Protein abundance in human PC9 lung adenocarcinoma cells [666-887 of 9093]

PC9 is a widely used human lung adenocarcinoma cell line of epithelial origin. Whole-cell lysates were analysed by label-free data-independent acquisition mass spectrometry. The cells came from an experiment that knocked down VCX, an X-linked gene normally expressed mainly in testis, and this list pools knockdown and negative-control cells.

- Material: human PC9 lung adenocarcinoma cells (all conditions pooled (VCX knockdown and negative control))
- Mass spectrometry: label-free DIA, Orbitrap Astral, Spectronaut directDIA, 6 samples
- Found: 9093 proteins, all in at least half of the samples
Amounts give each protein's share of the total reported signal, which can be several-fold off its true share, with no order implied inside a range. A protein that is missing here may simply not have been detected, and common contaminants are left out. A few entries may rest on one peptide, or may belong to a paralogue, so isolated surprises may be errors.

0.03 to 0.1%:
- 11321583 (succinyl-CoA ligase)
- 11345462 (signal peptidase complex subunit 3)
- 115298668 (U5 small nuclear ribonucleoprotein 40 kDa protein)
- 12056468 (junction plakoglobin)
- 145580575 (C-terminal-binding protein 2 isoform 2)
- 146231968 (catenin delta-1 isoform 1A)
- 157694492 (myb-binding protein 1A isoform 2)
- 164698494 (septin-9 isoform a)
- 17978519 (vacuolar protein sorting-associated protein 26A isoform 1)
- 193211614 (sterol-4-alpha-carboxylate 3-dehydrogenase, decarboxylating)
- 19923483 (ras-related protein Rab-14)
- 21624607 (coactosin-like protein)
- 218505670 (epithelial cell adhesion molecule precursor)
- 224593278 (probable ATP-dependent RNA helicase DDX27)
- 23618867 (sideroflexin-1)
- 24308007 (ADP-ribosylation factor-like protein 6-interacting protein 1)
- 300192933 (AFG3-like protein 2)
- 30410794 (proteasome activator complex subunit 3 isoform 1)
- 315467838 (glutaredoxin-3)
- 333470717 (basic leucine zipper and W2 domain-containing protein 1 isoform 1)
- 342672053 (pescadillo homolog isoform 2)
- 344925832 (redox-regulatory protein FAM213A isoform 1 precursor)
- 354721184 (ras-related protein Rab-5C isoform b)
- 371872752 (transmembrane and coiled-coil domain-containing protein 1 isoform a)
- 386642860 (threonine--tRNA ligase, cytoplasmic isoform 1)
- 394582093 (DNA replication licensing factor MCM3 isoform 1)
- 4502261 (antithrombin-III precursor)
- 4502673 (leukocyte surface antigen CD47 isoform 1 precursor)
- 4503765 (fragile X mental retardation protein 1 isoform ISO1)
- 4506209 (26S protease regulatory subunit 7 isoform 1)
- 4506381 (ras-related C3 botulinum toxin substrate 2)
- 4507217 (signal recognition particle 9 kDa protein isoform 2)
- 4557251 (disintegrin and metalloproteinase domain-containing protein 10 precursor)
- 4557469 (AP-2 complex subunit beta isoform b)
- 4758894 (glutamyl-tRNA(Gln) amidotransferase subunit B, mitochondrial precursor)
- 4826686 (ATP-dependent RNA helicase DDX1)
- 48928058 (small ubiquitin-related modifier 3 precursor)
- 5031777 (isocitrate dehydrogenase)
- 5032027 (histone-binding protein RBBP4 isoform a)
- 510025468 (cAMP-dependent protein kinase type I-alpha regulatory subunit isoform a)
- 51479141 (ATP synthase-coupling factor 6, mitochondrial isoform b precursor)
- 5453710 (LIM and SH3 domain protein 1 isoform a)
- 5454152 (cytochrome b-c1 complex subunit 7 isoform 1)
- 55770900 (ribosome biogenesis protein BRX1 homolog)
- 58530845 (zyxin)
- 6005717 (ATP synthase subunit e, mitochondrial)
- 62751417 (rab-like protein 3)
- 68509926 (putative pre-mRNA-splicing factor ATP-dependent RNA helicase DHX15)
- 7427519 (DNA replication licensing factor MCM6)
- 7705706 (40S ribosomal protein S27-like)
- 82659087 (double-stranded RNA-binding protein Staufen homolog 1 isoform b)
- 83281438 (eukaryotic translation initiation factor 3 subunit J)
- 86991440 (serine/arginine-rich splicing factor 5)
- 9257257 (WD repeat-containing protein 1 isoform 1)
- 9506859 (mitochondrial import receptor subunit TOM7 homolog)

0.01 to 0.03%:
- 10801345 (eukaryotic translation initiation factor 3 subunit K)
- 108773810 (leucine--tRNA ligase, cytoplasmic)
- 109240550 (paraspeckle component 1)
- 11024700 (mitochondrial import inner membrane translocase subunit Tim13)
- 11321575 (lymphocyte antigen 6D precursor)
- 11321585 (guanine nucleotide-binding protein G(I)/G(S)/G(T) subunit beta-1)
- 114155142 (nucleoprotein TPR)
- 116805322 (filamin-C isoform a)
- 116812591 (protein RER1)
- 116875767 (tight junction protein ZO-1 isoform a)
- 117647226 (mitochondrial ribonuclease P protein 1 precursor)
- 118200356 (growth hormone-inducible transmembrane protein)
- 12232423 (inositol-pentakisphosphate 2-kinase)
- 13569962 (ras-related protein Rab-1B)
- 14043022 (methionine--tRNA ligase, cytoplasmic)
- 148233338 (catenin beta-1)
- 148491091 (calcium-binding mitochondrial carrier protein SCaMC-1 isoform 1)
- 148536853 (coatomer subunit alpha isoform 2)
- 148833484 (poly(rC)-binding protein 2 isoform c)
- 149999606 (mannosyl-oligosaccharide glucosidase isoform 1)
- 15011916 (H/ACA ribonucleoprotein complex subunit 1)
- 151301228 (pre-mRNA-processing factor 40 homolog A)
- 153266822 (aldehyde dehydrogenase family 1 member A3)
- 156564403 (pyruvate dehydrogenase E1 component subunit beta, mitochondrial isoform 1 precursor)
- 156631005 (26S proteasome non-ATPase regulatory subunit 8)
- 157389005 (calpain-2 catalytic subunit isoform 1)
- 157502193 (26S proteasome non-ATPase regulatory subunit 13 isoform 1)
- 157649073 (adenylyl cyclase-associated protein 1)
- 157779135 (succinyl-CoA ligase)
- 164519076 (transmembrane 9 superfamily member 4 precursor)
- 16554604 (28S ribosomal protein S23, mitochondrial)
- 165905589 (LIM domain and actin-binding protein 1 isoform 1)
- 16905517 (serine/arginine-rich splicing factor 10 isoform 2)
- 17402909 (tripartite motif-containing protein 29)
- 183227678 (protein DJ-1)
- 18379349 (synaptic vesicle membrane protein VAT-1 homolog)
- 18490987 (mRNA turnover protein 4 homolog)
- 187761311 (heme oxygenase 2)
- 188528628 (polyribonucleotide nucleotidyltransferase 1, mitochondrial precursor)
- 188536047 (SWI/SNF complex subunit SMARCC1)
- 189083719 (laminin subunit beta-3 precursor)
- 192807332 (serrate RNA effector molecule homolog isoform c)
- 193290128 (signal peptidase complex subunit 1)
- 195539356 (proteasome subunit beta type-5 isoform 2)
- 19557691 (surfeit locus protein 4)
- 19743823 (integrin beta-1 isoform 1A precursor)
- 20270317 (ribosome-recycling factor, mitochondrial isoform 1 precursor)
- 205360838 (dnaJ homolog subfamily A member 3, mitochondrial isoform 1)
- 207452735 (epiplakin)
- 209862881 (cleavage and polyadenylation specificity factor subunit 7 isoform 2)
- 21327715 (transcription elongation regulator 1 isoform 1)
- 21361103 (calcium-binding mitochondrial carrier protein Aralar1)
- 21361368 (delta-1-pyrroline-5-carboxylate synthase isoform 1)
- 21361794 (cullin-associated NEDD8-dissociated protein 1)
- 216548091 (leucine zipper protein 1)
- 22027538 (programmed cell death 6-interacting protein isoform 1)
- 221316573 (barrier-to-autointegration factor)
- 223555975 (tropomyosin alpha-4 chain isoform 1)
- 22538465 (proteasome subunit beta type-3)
- 22538794 (programmed cell death protein 10)
- 225703079 (lysophospholipid acyltransferase 7 isoform 1)
- 225735591 (RNA polymerase II-associated protein 3 isoform 1)
- 23503295 (casein kinase II subunit beta)
- 24308400 (calcium uniporter protein, mitochondrial isoform 1 precursor)
- 24430151 (26S protease regulatory subunit 4)
- 24475816 (very-long-chain enoyl-CoA reductase)
- 251831112 (ATP synthase F0 subunit 6)
- 25777713 (S-phase kinase-associated protein 1 isoform b)
- 25777732 (aldehyde dehydrogenase, mitochondrial isoform 1 precursor)
- 27436901 (39S ribosomal protein L12, mitochondrial)
- 27734709 (nodal modulator 2 isoform 2 precursor)
- 284813531 (DNA mismatch repair protein Msh3)
- 289577116 (eukaryotic translation initiation factor 4 gamma 2 isoform 1)
- 291084742 (pyruvate dehydrogenase E1 component subunit alpha, somatic form, mitochondrial isoform 2 precursor)
- 291167760 (kinesin-like protein KIF21A isoform 3)
- 29501813 (ubiquitin fusion degradation protein 1 homolog isoform A)
- 29826287 (39S ribosomal protein L47, mitochondrial isoform a)
- 29826335 (eukaryotic translation initiation factor 2 subunit 2)
- 30410792 (proteasome activator complex subunit 2)
- 30581135 (structural maintenance of chromosomes protein 1A)
- 312433998 (lactotransferrin isoform 2)
- 31377697 (procollagen galactosyltransferase 1 precursor)
- 31542319 (coatomer subunit epsilon isoform a)
- 32483374 (nucleolar protein 56)
- 32967311 (ephrin type-A receptor 2 precursor)
- 32996709 (transmembrane emp24 domain-containing protein 7 precursor)
- 333470683 (39S ribosomal protein L45, mitochondrial isoform 1)
- 33469919 (DNA replication licensing factor MCM4)
- 35494003 (SUMO-conjugating enzyme UBC9)
- 380837121 (vesicle-trafficking protein SEC22b precursor)
- 38327039 (heat shock 70 kDa protein 4)
- 38373671 (protein transport protein Sec24C)
- 385298707 (hippocalcin-like protein 1)
- 394953908 (26S proteasome non-ATPase regulatory subunit 11)
- 39725634 (la-related protein 1)
- 40254986 (hydroxysteroid dehydrogenase-like protein 2 isoform 1)
- 40805864 (tumor protein D54 isoform a)
- 41281591 (muscleblind-like protein 1 isoform a)
- 41327741 (protein ETHE1, mitochondrial)
- 41406084 (glutathione peroxidase 1 isoform 1)
- 414144878 (casein kinase I isoform alpha isoform 3)
- 4502599 (carbonyl reductase)
- 4502901 (clathrin light chain B isoform a)
- 4502993 (cytochrome c oxidase subunit 7C, mitochondrial precursor)
- 4503363 (dolichol-phosphate mannosyltransferase)
- 4503509 (eukaryotic translation initiation factor 3 subunit A)
- 4503521 (eukaryotic translation initiation factor 3 subunit E)
- 4503523 (eukaryotic translation initiation factor 3 subunit D)
- 4504011 (glutamate--cysteine ligase regulatory subunit)
- 4504345 (hemoglobin subunit alpha)
- 4504373 (beta-hexosaminidase subunit beta preproprotein)
- 4504897 (importin subunit alpha-2)
- 4506203 (proteasome subunit beta type-7 proprotein)
- 4506403 (retinoic acid-induced protein 3)
- 4506687 (40S ribosomal protein S15)
- 4507401 (transcription factor A, mitochondrial isoform 1 precursor)
- 4507951 (14-3-3 protein eta)
- 45359849 (ras GTPase-activating protein-binding protein 2 isoform a)
- 4557493 (cleavage stimulation factor subunit 2)
- 46852388 (cell division cycle and apoptosis regulator protein 1)
- 47519639 (microtubule-associated protein 4 isoform 1)
- 4758412 (polypeptide N-acetylgalactosaminyltransferase 2 precursor)
- 4758516 (hepatoma-derived growth factor isoform a)
- 4758788 (NADH dehydrogenase [ubiquinone] iron-sulfur protein 3, mitochondrial precursor)
- 4759202 (synaptogyrin-2)
- 4826960 (glutamine--tRNA ligase isoform a)
- 4885661 (tyrosine-protein kinase Yes)
- 50301238 (glutathione reductase, mitochondrial isoform 1 precursor)
- 5031741 (dnaJ homolog subfamily A member 2)
- 5031815 (lysine--tRNA ligase isoform 2)
- 5031863 (galectin-3-binding protein precursor)
- 5031873 (protein ERGIC-53 precursor)
- 5032133 (eukaryotic translation initiation factor 1)
- 50592996 (tubulin beta-3 chain isoform 1)
- 511630715 (dolichyl-diphosphooligosaccharide--protein glycosyltransferase subunit STT3A isoform a)
- 54112382 (lysine-specific demethylase 2B isoform a)
- 5453998 (importin-7)
- 54607053 (translational activator GCN1)
- 54792069 (small ubiquitin-related modifier 2 isoform a precursor)
- 5729730 (apoptosis inhibitor 5 isoform b)
- 5803167 (splicing factor 3A subunit 3)
- 5901896 (ATP synthase subunit epsilon, mitochondrial)
- 5901922 (hsp90 co-chaperone Cdc37)
- 5902102 (small nuclear ribonucleoprotein Sm D1)
- 6005757 (FACT complex subunit SPT16)
- 6005884 (translocon-associated protein subunit gamma)
- 65787364 (coronin-1B)
- 6678271 (TAR DNA-binding protein 43)
- 66932929 (myeloid-associated differentiation marker)
- 70906441 (deoxyuridine 5'-triphosphate nucleotidohydrolase, mitochondrial isoform 1 precursor)
- 70995211 (delta(3,5)-Delta(2,4)-dienoyl-CoA isomerase, mitochondrial precursor)
- 71361682 (nuclear mitotic apparatus protein 1)
- 73808090 (zinc finger protein 207 isoform b)
- 7657532 (protein S100-A6)
- 7705704 (glutathione S-transferase kappa 1 isoform a)
- 7705855 (estradiol 17-beta-dehydrogenase 12)
- 7706200 (protein THEM6 precursor)
- 7706326 (pre-mRNA branch site protein p14)
- 7706425 (N-alpha-acetyltransferase 38, NatC auxiliary subunit)
- 83627705 (cytochrome b-c1 complex subunit 6, mitochondrial)
- 84043963 (eukaryotic translation initiation factor 5B)
- 88853069 (vitronectin precursor)
- 8922712 (septin-11)
- 8923812 (acyl-coenzyme A thioesterase 13 isoform 1)
- 91208426 (pre-mRNA-processing-splicing factor 8)
- 94557305 (39S ribosomal protein L19, mitochondrial)
- 98986457 (host cell factor 1)